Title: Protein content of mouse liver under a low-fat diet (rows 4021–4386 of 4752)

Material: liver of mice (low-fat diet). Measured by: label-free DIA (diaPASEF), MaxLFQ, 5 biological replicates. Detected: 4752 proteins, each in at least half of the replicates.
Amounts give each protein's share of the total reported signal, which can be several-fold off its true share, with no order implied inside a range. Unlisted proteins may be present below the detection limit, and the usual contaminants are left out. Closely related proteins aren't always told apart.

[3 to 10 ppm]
2900026A02Rik (RIKEN cDNA 2900026A02 gene); Aamdc (Mth938 domain-containing protein); Abcg5 (ATP-binding cassette sub-family G member 5); Acap2 (Arf-GAP with coiled-coil, ANK repeat and PH domain-containing protein 2); Actr10 (Actin-related protein 10); Adnp (Activity-dependent neuroprotector homeobox protein); Agpat5 (1-acyl-sn-glycerol-3-phosphate acyltransferase epsilon); Ahsa2 (Activator of 90 kDa heat shock protein ATPase homolog 2); AI182371 (Expressed sequence AI182371); Aif1 (Allograft inflammatory factor 1); Alas2 (5-aminolevulinate synthase, erythroid-specific, mitochondrial); Alkbh3 (Alpha-ketoglutarate-dependent dioxygenase alkB homolog 3); Amy1 (Alpha-amylase 1); Anapc1 (Anaphase-promoting complex subunit 1); Anapc7 (Anaphase-promoting complex subunit 7); Angptl3 (Angiopoietin-related protein 3); Ankle2 (Ankyrin repeat and LEM domain-containing protein 2); Anks1a (Ankyrin repeat and SAM domain-containing protein 1A); Arhgef7 (Rho guanine nucleotide exchange factor 7); Armc10 (Armadillo repeat-containing protein 10); Armc6 (Armadillo repeat-containing protein 6); Armc8 (Armadillo repeat-containing protein 8); Asap2 (Arf-GAP with SH3 domain, ANK repeat and PH domain-containing protein 2); Atad2b (ATPase family, AAA domain containing 2B); Atg9a (Autophagy-related protein 9A); Atp6v1d (V-type proton ATPase subunit D); Atp9b (Probable phospholipid-transporting ATPase IIB).
Atpaf1 (ATP synthase mitochondrial F1 complex assembly factor 1); Atrx (Transcriptional regulator ATRX); Aven (Cell death regulator Aven); Basp1 (Brain acid soluble protein 1); Bcam (Basal cell adhesion molecule); Bcap29 (B-cell receptor-associated protein 29); Bcar3 (Breast cancer anti-estrogen resistance protein 3 homolog); Bud31 (Protein BUD31 homolog); Bzw2 (eIF5-mimic protein 1); C1galt1 (Glycoprotein-N-acetylgalactosamine 3-beta-galactosyltransferase 1); C1qa (Complement C1q subcomponent subunit A); Camk2d (Calcium/calmodulin-dependent protein kinase type II subunit delta); Camk2g (Calcium/calmodulin-dependent protein kinase type II subunit gamma); Carnmt1 (Carnosine N-methyltransferase); Ccdc134 (Coiled-coil domain-containing protein 134); Ccdc6 (Coiled-coil domain-containing protein 6); Ccz1 (Vacuolar fusion protein CCZ1 homolog); Cd300lg (CMRF35-like molecule 9); Cd74 (H-2 class II histocompatibility antigen gamma chain); Cd81 (CD81 antigen); Cdc40 (Pre-mRNA-processing factor 17); Cdk9 (Cyclin-dependent kinase 9); Cela2a (Chymotrypsin-like elastase family member 2A); Cgnl1 (Cingulin-like protein 1); Chchd6 (MICOS complex subunit Mic25); Chuk (Inhibitor of nuclear factor kappa-B kinase subunit alpha); Cog6 (Conserved oligomeric Golgi complex subunit 6).
Cog8 (Conserved oligomeric Golgi complex subunit 8); Commd2 (COMM domain-containing protein 2); Copz2 (Coatomer subunit zeta-2); Coq4 (Ubiquinone biosynthesis protein COQ4 homolog, mitochondrial); Coq8b (Atypical kinase COQ8B, mitochondrial); Cpa1 (Carboxypeptidase A1); Creb3l3 (Cyclic AMP-responsive element-binding protein 3-like protein 3); Crlf3 (Cytokine receptor-like factor 3); Csnk1g3 (Casein kinase I isoform gamma-3); Ctps2 (CTP synthase 2); Ctr9 (RNA polymerase-associated protein CTR9 homolog); Cux1 (Homeobox protein cut-like); Cwf19l1 (CWF19-like protein 1); Cyp2b9 (Cytochrome P450 2B9); Cyp4f17 (Cytochrome P450, family 4, subfamily f, polypeptide 17); Daam1 (Disheveled-associated activator of morphogenesis 1); Dapk2 (Death-associated protein kinase 2); Dbr1 (Lariat debranching enzyme); Dcaf7 (DDB1- and CUL4-associated factor 7); Ddx56 (Probable ATP-dependent RNA helicase DDX56); Dhx16 (Pre-mRNA-splicing factor ATP-dependent RNA helicase DHX16); Dhx38; Dip2b (Disco-interacting protein 2 homolog B); Dip2c (Disco interacting protein 2 homolog C); Dis3 (Exosome complex exonuclease RRP44); Dis3l2 (DIS3-like exonuclease 2); Dlgap4 (Disks large-associated protein 4).
Dnajb2 (DnaJ homolog subfamily B member 2); Dnajc8 (DnaJ homolog subfamily C member 8); Dock6 (Dedicator of cytokinesis protein 6); Dohh (Deoxyhypusine hydroxylase); Dut (Deoxyuridine 5'-triphosphate nucleotidohydrolase); Dym (Dymeclin); Eif4e2 (Eukaryotic translation initiation factor 4E type 2); Eipr1 (EARP and GARP complex-interacting protein 1); Eloa (Elongin-A); Elp2 (Elongator complex protein 2); Emilin1 (EMILIN-1); Epn2 (Epsin-2); Erbb3 (Receptor tyrosine-protein kinase erbB-3); Erlec1 (Endoplasmic reticulum lectin 1); Evi5 (Ecotropic viral integration site 5 protein); Exosc10 (Exosome complex component 10); F10 (Coagulation factor X); F11r (Junctional adhesion molecule A); F12 (Coagulation factor XII); F5 (Coagulation factor V); Fbxo7 (F-box only protein 7); Fcn1 (Ficolin-1); Fig4 (Polyphosphoinositide phosphatase); Fnbp1l (Formin-binding protein 1-like); Fryl (FRY like transcription coactivator); Fxr2 (FMR1 autosomal homolog 2); Galc (Galactocerebrosidase).
Garem1 (GRB2-associated and regulator of MAPK protein); Gatad2b (Transcriptional repressor p66-beta); Gba2 (Non-lysosomal glucosylceramidase); Gm12250 (Interferon-gamma-inducible GTPase 10); Gnl3 (Guanine nucleotide-binding protein-like 3); Gp5 (Platelet glycoprotein V); Gprc5c (G-protein coupled receptor family C group 5 member C); Gtf2e1 (General transcription factor IIE subunit 1); Gtf2f1 (General transcription factor IIF subunit 1); Gtf2h4 (General transcription factor IIH subunit 4); Gtf3c4 (General transcription factor 3C polypeptide 4); Guf1 (Translation factor Guf1, mitochondrial); H1-2 (Histone H1.2); Heatr5a (HEAT repeat-containing protein 5A); Hgh1 (Protein HGH1 homolog); Hpn (Serine protease hepsin); Hycc2 (Hyccin 2); Igfbp7 (Insulin-like growth factor-binding protein 7); Ighv6-3 (Immunoglobulin heavy variable 6-3); Il16 (Pro-interleukin-16); Il1rap (Interleukin-1 receptor accessory protein); Ints7 (Integrator complex subunit 7); Ipo8 (Importin-8); Isy1 (Pre-mRNA-splicing factor ISY1 homolog); Itgb3 (Integrin beta-3); Ivns1abp (Influenza virus NS1A-binding protein homolog); Iws1 (Protein IWS1 homolog).
Kank1 (KN motif and ankyrin repeat domains 1); Kdm1a (Lysine-specific histone demethylase 1A); Lad1 (Ladinin-1); Lama5 (Laminin subunit alpha-5); Lamb1 (Laminin subunit beta-1); Las1l (Ribosomal biogenesis protein LAS1L); Lemd2 (LEM domain-containing protein 2); Lias (Lipoyl synthase, mitochondrial); Lman2l (VIP36-like protein); Lmbrd2 (G-protein coupled receptor-associated protein LMBRD2); Lnpk (Endoplasmic reticulum junction formation protein lunapark); Lrrc57 (Leucine-rich repeat-containing protein 57); Lrsam1 (E3 ubiquitin-protein ligase LRSAM1); Lsp1 (Lymphocyte-specific protein 1); Lyar (Cell growth-regulating nucleolar protein); Maea (E3 ubiquitin-protein transferase MAEA); Magix (PDZ domain-containing protein MAGIX); Map1s (Microtubule-associated protein 1S); Map2k6 (Dual specificity mitogen-activated protein kinase kinase 6); Map4k5 (Mitogen-activated protein kinase kinase kinase kinase 5); Masp2 (Mannan-binding lectin serine protease 2); Mbd3 (Methyl-CpG-binding domain protein 3); Mcam (Cell surface glycoprotein MUC18); Mcmbp (Mini-chromosome maintenance complex-binding protein); Mfsd3 (Major facilitator superfamily domain-containing protein 3); Mgat1 (Alpha-1,3-mannosyl-glycoprotein 2-beta-N-acetylglucosaminyltransferase); Mgrn1 (E3 ubiquitin-protein ligase MGRN1).
Mlf2 (Myeloid leukemia factor 2); Mlx (Max-like protein X); Morf4l1 (Mortality factor 4-like protein 1); Mrfap1 (MORF4 family-associated protein 1); Mroh1 (Maestro heat-like repeat-containing protein family member 1); Mrps10 (Small ribosomal subunit protein uS10m); Mrtfb (Myocardin-related transcription factor B); Mtfmt (Methionyl-tRNA formyltransferase, mitochondrial); Mtfr1 (Mitochondrial fission regulator 1); Mthfd1l (Monofunctional C1-tetrahydrofolate synthase, mitochondrial); Mto1 (5-taurinomethyluridine-[tRNA] synthase subunit MTO1, mitochondrial); Mtr (Methionine synthase); Mul1 (Mitochondrial ubiquitin ligase activator of NFKB 1); Myadm (Myeloid-associated differentiation marker); Myl1 (Myosin light chain 1/3, skeletal muscle isoform); Myo5b (Unconventional myosin-Vb); Ncald (Neurocalcin-delta); Necap2 (Adaptin ear-binding coat-associated protein 2); Nectin1 (Nectin-1); Nectin2 (Nectin-2); Nek7 (Serine/threonine-protein kinase Nek7); Nek9 (Serine/threonine-protein kinase Nek9); Nelfe (Negative elongation factor E); Nfia (Nuclear factor 1 A-type); Nfkbia (NF-kappa-B inhibitor alpha); Nfyc (Nuclear transcription factor Y subunit gamma); Ngp (Neutrophilic granule protein).
Nid1 (Nidogen-1); Nid2 (Nidogen-2); Nop9 (Nucleolar protein 9); Nostrin (Nostrin); Npl (N-acetylneuraminate lyase); Nrbf2 (Nuclear receptor-binding factor 2); Nrbp2 (Nuclear receptor-binding protein 2); Nsun4 (5-cytosine rRNA methyltransferase NSUN4); Nt5dc3 (5'-nucleotidase domain-containing protein 3); Nubp1 (Cytosolic Fe-S cluster assembly factor NUBP1); Nucb2 (Nucleobindin-2); Nudt9 (ADP-ribose pyrophosphatase, mitochondrial); Nufip2 (FMR1-interacting protein NUFIP2); Nup153 (Nuclear pore complex protein Nup153); Nup88 (Nuclear pore complex protein Nup88); Ocln (Occludin); Ogfr (Opioid growth factor receptor); P01644 (Ig kappa chain V-V region HP R16.7); Papola (Poly(A) polymerase alpha); Pawr (PRKC apoptosis WT1 regulator protein); Pbdc1 (Protein PBDC1); Pcid2 (PCI domain-containing protein 2); Pcif1 (mRNA (2'-O-methyladenosine-N(6)-)-methyltransferase); Pde4c (Phosphodiesterase); Pdf (Peptide deformylase, mitochondrial); Pdk4 ([Pyruvate dehydrogenase (acetyl-transferring)] kinase isozyme 4, mitochondrial); Pdpk1 (3-phosphoinositide-dependent protein kinase 1).
Pdzd11 (PDZ domain-containing protein 11); Pelp1 (Proline-, glutamic acid- and leucine-rich protein 1); Pf4 (Platelet factor 4); Pglyrp2 (N-acetylmuramoyl-L-alanine amidase); Phospho2 (Pyridoxal phosphate phosphatase PHOSPHO2); Pi4k2a (Phosphatidylinositol 4-kinase type 2-alpha); Pid1 (PTB-containing, cubilin and LRP1-interacting protein); Pip4k2a (Phosphatidylinositol 5-phosphate 4-kinase type-2 alpha); Pisd (Phosphatidylserine decarboxylase proenzyme, mitochondrial); Plcb1 (1-phosphatidylinositol 4,5-bisphosphate phosphodiesterase beta-1); Plek (Pleckstrin); Plod1 (Procollagen-lysine,2-oxoglutarate 5-dioxygenase 1); Plrg1 (Pleiotropic regulator 1); Pno1 (RNA-binding protein PNO1); Polg (DNA polymerase subunit gamma-1); Polr1c (DNA-directed RNA polymerases I and III subunit RPAC1); Ppp1r12c (Protein phosphatase 1 regulatory subunit 12C); Ppp1r3b (Protein phosphatase 1 regulatory subunit 3B); Ppp1r8 (Nuclear inhibitor of protein phosphatase 1); Proc (Vitamin K-dependent protein C); Prox1 (Prospero homeobox protein 1); Psmg2 (Proteasome assembly chaperone 2); Pten (Phosphatidylinositol 3,4,5-trisphosphate 3-phosphatase and dual-specificity protein phosphatase PTEN); Ptgr1 (Prostaglandin reductase 1); Ptpn9 (Tyrosine-protein phosphatase non-receptor type 9); Ptprc (Receptor-type tyrosine-protein phosphatase C); Ptprk (Receptor-type tyrosine-protein phosphatase kappa).
Pum2; Pus1 (Pseudouridylate synthase 1 homolog); Pus7 (Pseudouridylate synthase 7 homolog); Pwp1 (Periodic tryptophan protein 1 homolog); Q91Z58 (Uncharacterized protein C6orf132 homolog); Q9D9H8 (Mitochondrial protein C2orf69 homolog); Qsox1 (Sulfhydryl oxidase 1); Rab22a (Ras-related protein Rab-22A); Rab24 (Ras-related protein Rab-24); Rab3gap1 (Rab3 GTPase-activating protein catalytic subunit); Rarres2 (Retinoic acid receptor responder protein 2); Rasa1 (Ras GTPase-activating protein 1); Rbm10 (RNA-binding protein 10); Rbm12 (RNA-binding protein 12); Rbm15 (RNA-binding protein 15); Rbm22 (Pre-mRNA-splicing factor RBM22); Rbm26 (RNA-binding protein 26); Rbm27 (RNA-binding protein 27); Reep3 (Receptor expression-enhancing protein); Reps2 (RalBP1-associated Eps domain-containing protein 2); Rgl3 (Ral guanine nucleotide dissociation stimulator-like 3); Ric8a (Chaperone Ric-8A); Rnf113a1; Rnf181 (E3 ubiquitin-protein ligase RNF181); Rpa1 (Replication protein A 70 kDa DNA-binding subunit); Rpf2 (Ribosome production factor 2 homolog); Rps27a (Ubiquitin-ribosomal protein eS31 fusion protein).
Rpusd3 (Mitochondrial mRNA pseudouridine synthase Rpusd3); Rrs1 (Ribosome biogenesis regulatory protein homolog); RtcA (RNA 3'-terminal phosphate cyclase); Saa4 (Serum amyloid A-4 protein); Samd9l (Sterile alpha motif domain-containing protein 9-like); Scaf11 (SR-related CTD-associated factor 11); Scaf8 (SR-related and CTD-associated factor 8); Scyl1 (N-terminal kinase-like protein); Sec11c (SEC11 homolog C, signal peptidase complex subunit); Sema4g (Semaphorin-4G); Sh2b1 (SH2B adapter protein 1); Sil1 (Nucleotide exchange factor SIL1); Sin3a (Paired amphipathic helix protein Sin3a); Slc35b2 (Adenosine 3'-phospho 5'-phosphosulfate transporter 1); Slc35d2 (Nucleotide sugar transporter SLC35D2); Slc47a1 (Multidrug and toxin extrusion protein 1); Slc9a6 (Sodium/hydrogen exchanger 6); Smarca4 (SWI/SNF-related matrix-associated actin-dependent regulator of chromatin subfamily A member 4); Smarcb1 (SWI/SNF-related matrix-associated actin-dependent regulator of chromatin subfamily B member 1); Smpd1 (Sphingomyelin phosphodiesterase); Snrnp40 (U5 small nuclear ribonucleoprotein 40 kDa protein); Sntb2 (Beta-2-syntrophin); Snx27 (Sorting nexin-27); Spart (Spartin); Spryd7 (SPRY domain-containing protein 7); Srxn1 (Sulfiredoxin-1); St3gal1 (CMP-N-acetylneuraminate-beta-galactosamide-alpha-2,3-sialyltransferase 1).
St3gal5 (Lactosylceramide alpha-2,3-sialyltransferase); Stat5a (Signal transducer and activator of transcription 5A); Stat6 (Signal transducer and transcription activator 6); Stx16 (Syntaxin-16); Stxbp1 (Syntaxin-binding protein 1); Sumf2 (Inactive C-alpha-formylglycine-generating enzyme 2); Supt6h (Transcription elongation factor SPT6); Susd2 (Sushi domain-containing protein 2); Synrg (Synergin gamma); Tarbp2 (RISC-loading complex subunit TARBP2); Tbc1d22a (TBC1 domain family member 22A); Tbl3 (Transducin beta-like protein 3); Tcaim (T cell activation inhibitor, mitochondrial); Tcn2 (Transcobalamin-2); Tdrp (Testis development-related protein); Telo2 (Telomere length regulation protein TEL2 homolog); Thoc2 (THO complex subunit 2); Thumpd1 (THUMP domain-containing protein 1); Timm17a (Mitochondrial import inner membrane translocase subunit Tim17-A); Tmem106b (Transmembrane protein 106B); Tmem176b (Transmembrane protein 176B); Tmtc3 (Protein O-mannosyl-transferase TMTC3); Top3b (DNA topoisomerase 3-beta-1); Tox4 (TOX high mobility group box family member 4); Tpcn1 (Two pore calcium channel protein 1); Tpd52l1 (Tumor protein D53); Tpst1 (Protein-tyrosine sulfotransferase 1).
Tpst2 (Protein-tyrosine sulfotransferase 2); Triap1 (TP53-regulated inhibitor of apoptosis 1); Trim65 (E3 ubiquitin-protein ligase TRIM65); Triobp (TRIO and F-actin-binding protein); Trip10 (Cdc42-interacting protein 4); Trmt1 (tRNA (guanine(26)-N(2))-dimethyltransferase); Trmt2a (tRNA (uracil-5-)-methyltransferase homolog A); Trmt6 (tRNA (adenine(58)-N(1))-methyltransferase non-catalytic subunit TRM6); Tsc22d1 (TSC22 domain family protein 1); Ttc19 (Tetratricopeptide repeat protein 19, mitochondrial); Tubb1 (Tubulin beta-1 chain); Tut1 (Speckle targeted PIP5K1A-regulated poly(A) polymerase); Twf2 (Twinfilin-2); Txlna (Alpha-taxilin); Tyw1 (S-adenosyl-L-methionine-dependent tRNA 4-demethylwyosine synthase TYW1); Ube2o ((E3-independent) E2 ubiquitin-conjugating enzyme UBE2O); Ubl7 (Ubiquitin-like protein 7); Ubr2 (E3 ubiquitin-protein ligase UBR2); Ubxn7 (UBX domain-containing protein 7); Upf3b (UPF3 regulator of nonsense transcripts homolog B (yeast)); Uqcc5 (Ubiquinol-cytochrome c reductase complex assembly factor 5); Urb2 (URB2 ribosome biogenesis 2 homolog (S. cerevisiae)); Use1 (Vesicle transport protein USE1); Usp16 (Ubiquitin carboxyl-terminal hydrolase 16); Usp25 (Ubiquitin carboxyl-terminal hydrolase 25); Usp34 (Ubiquitin carboxyl-terminal hydrolase 34); Vma22 (Vacuolar ATPase assembly protein VMA22).
Vps37a (Vacuolar protein sorting-associated protein 37A); Vrk1 (Serine/threonine-protein kinase VRK1); Vrk3 (Serine/threonine-protein kinase VRK3); Wdr33 (pre-mRNA 3' end processing protein WDR33); Wdr43 (WD repeat-containing protein 43); Wdr45 (WD repeat domain phosphoinositide-interacting protein 4); Wdr48 (WD repeat-containing protein 48); Wdr5 (WD repeat-containing protein 5); Wdr6 (tRNA (34-2'-O)-methyltransferase regulator WDR6); Wnk1 (Serine/threonine-protein kinase WNK1); Zc3h14 (Zinc finger CCCH domain-containing protein 14); Zdhhc5 (Palmitoyltransferase ZDHHC5); Zfyve26 (Zinc finger FYVE domain-containing protein 26); Zhx3 (Zinc fingers and homeoboxes protein 3); Znf281 (Zinc finger protein 281).